**PA0537 – LemA family protein in Pseudomonas aeruginosa [Q9I5Z9]**

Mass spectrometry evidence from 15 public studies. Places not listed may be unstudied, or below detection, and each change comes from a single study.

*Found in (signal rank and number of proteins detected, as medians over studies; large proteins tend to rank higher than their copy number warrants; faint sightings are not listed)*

- cultured cells  rank 500 of 2800 (9 studies, middle half 420 to 720)
- intracellular in epithelial cells (Pseudomonas aeruginosa with Homo sapiens)  rank 780 of 4200 (1 study)
- cultured cells (Pseudomonas aeruginosa with Pseudomonas phage phiKZ)  rank 880 of 3000 (2 studies, 770 to 1000)
- cultured cells (Pseudomonas aeruginosa with Pseudomonas phage WCHPA-P1)  rank 960 of 3400 (1 study)

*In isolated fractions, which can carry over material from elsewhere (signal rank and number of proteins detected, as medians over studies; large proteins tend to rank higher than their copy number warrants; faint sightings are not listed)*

- cultured cells, extracellular vesicles  rank 220 of 1500 (2 studies, 160 to 280)
- cultured cells, soluble fraction  rank 580 of 2200 (1 study)

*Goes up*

- Pseudomonas aeruginosa clinical isolate LESB58 grown in cation-adjusted Mueller-Hinton broth; carbenicillin (4 h) vs untreated 4 h control: 7x (n=4)
- Pseudomonas aeruginosa clinical isolate LESlike1 grown in cation-adjusted Mueller-Hinton broth; carbenicillin (4 h) vs untreated 4 h control: 1.6x (n=4)
- Pseudomonas aeruginosa cultured in LB medium to early stationary phase; oxaborole-resistant mutant 5 vs wild type: 1.6x (n=4)
- Pseudomonas aeruginosa cultured in LB medium to early stationary phase; oxaborole-resistant mutant 7 vs wild type: 1.8x (n=4)
- Pseudomonas aeruginosa cultured in LB medium to early stationary phase; oxaborole-resistant mutant 11 vs wild type: 1.7x (n=4)
- Pseudomonas aeruginosa PAO1 cells grown in LB; 60 min vs 0 min after spectinomycin, in lon disruption mutant: 1.5x (n=3)